AK1 Adenylate kinase isoenzyme 1, Sus scrofa

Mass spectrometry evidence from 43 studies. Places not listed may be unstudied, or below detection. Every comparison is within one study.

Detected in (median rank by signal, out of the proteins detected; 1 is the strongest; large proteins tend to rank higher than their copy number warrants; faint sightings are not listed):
• skeletal muscle: no. 13 of 780 (1 study)
• fermented sausage (Sus scrofa with Lactococcus lactis): no. 21 of 1900 (1 study)
• longissimus dorsi muscle: no. 62 of 5100 (1 study)
• skeletal muscle (upper arm): no. 35 of 1600 (1 study)
• skeletal muscle (thigh): no. 37 of 1700 (1 study)
• skeletal muscle: no. 41 of 1800 (4 studies, 12 to 75)
• biceps femoris muscle: no. 32 of 910 (1 study)
• triceps brachii muscle: no. 33 of 950 (1 study)
• left ventricle: no. 110 of 5000 (1 study)
• sperm: no. 65 of 1700 (1 study)
• right ventricle: no. 130 of 5000 (1 study)
• left atrium: no. 140 of 5200 (1 study)
• right atrium: no. 170 of 5200 (1 study)
• vocal fold: no. 120 of 1600 (1 study)
• sperm: no. 130 of 1500 (2 studies, 120 to 150)
• cerebral cortex: no. 240 of 4600 (1 study)
• breast: no. 170 of 2200 (1 study)
• heart left ventricle: no. 190 of 2400 (2 studies, 180 to 200)
• heart: no. 140 of 1400 (1 study)
• heart: no. 240 of 1700 (3 studies, 220 to 340)
• caudate nucleus: no. 440 of 5100 (1 study)
• kidney: no. 360 of 3300 (1 study)
• lung: no. 480 of 4600 (1 study)
• pancreas: no. 700 of 6500 (2 studies, 540 to 860)
• cerebrospinal fluid: no. 260 of 740 (1 study)
• pituitary gland: no. 870 of 6400 (1 study)
• lung: no. 720 of 4200 (2 studies, 450 to 980)
• blood plasma: no. 390 of 1000 (1 study)
• retina: no. 310 of 630 (2 studies, 300 to 320)
• adenohypophysis: no. 660 of 2600 (1 study)
• articular cartilage: no. 300 of 520 (1 study)
• lung lower lobe: no. 760 of 3200 (1 study)
• lung upper lobe: no. 810 of 2900 (1 study)
• artery: no. 730 of 2100 (1 study)
• pancreatic ductal organoids: no. 2200 of 8300 (1 study)
• duodenum: no. 1500 of 3500 (1 study)
• liver: no. 2000 of 5600 (1 study)
• WSL cells: no. 1600 of 3600 (1 study)
• stomach pylorus: no. 1700 of 3000 (1 study)
• airway leukocytes: no. 1500 of 2400 (1 study)
• endometrium: no. 2200 of 5100 (1 study)
• proximal colon: no. 2000 of 3500 (1 study)
• cecum: no. 2000 of 3500 (1 study)
• anterior pituitary cells: no. 2900 of 6400 (1 study)

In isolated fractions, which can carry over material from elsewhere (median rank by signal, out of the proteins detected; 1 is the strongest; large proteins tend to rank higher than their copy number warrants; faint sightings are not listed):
• kidney, cytosol: no. 140 of 1600 (1 study)
• seminal plasma, extracellular vesicles: no. 250 of 1500 (4 studies, 180 to 360)
• artery, decellularized extracellular matrix: no. 680 of 2400 (1 study)

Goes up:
• PEDV infection vs uninfected control [jejunum of 7-day-old piglets]: 1.5× (n=7)
• 6 months vs 0 months old, large-body Lijiang pigs [longissimus dorsi muscle of large-body Lijiang pigs]: 12× (n=3)
• 6 months vs 0 months old, small-body Lijiang pigs [longissimus dorsi muscle of small-body Lijiang pigs]: 13× (n=3)
• storage at -2 C for 25 days vs fresh [exudate from pork longissimus lumborum muscle, peptides below 10 kDa]: 6.8× (n=3)
• storage at 4 C for 15 days vs fresh [exudate from pork longissimus lumborum muscle, peptides below 10 kDa]: 5.8× (n=3)

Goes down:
• DMD exon 52 deletion vs wild type, younger than 1 week [skeletal muscle of domestic pigs]: 4.8× (n=4)
• DMD exon 52 deletion vs wild type, 4 months old [skeletal muscle of domestic pigs]: 2.2× (n=4)
• Duchenne muscular dystrophy model (DMD exon 52 deletion) vs wild type [skeletal muscle (tibialis cranialis) of 3.5-month-old pigs]: 3.4× (n=3)